LOC101257731 SCP domain-containing protein, Solanum lycopersicum

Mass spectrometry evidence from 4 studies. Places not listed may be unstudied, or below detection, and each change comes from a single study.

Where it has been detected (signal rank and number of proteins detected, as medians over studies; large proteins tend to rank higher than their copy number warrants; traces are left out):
- stamen | rank 1100 of 2100 (1 study)
- leaf | rank 1400 of 2100 (1 study)

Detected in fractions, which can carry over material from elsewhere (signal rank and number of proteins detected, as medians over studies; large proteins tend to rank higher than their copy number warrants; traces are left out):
- phloem exudate | rank 17 of 1900 (1 study)
- leaf, apoplast | rank 41 of 520 (1 study)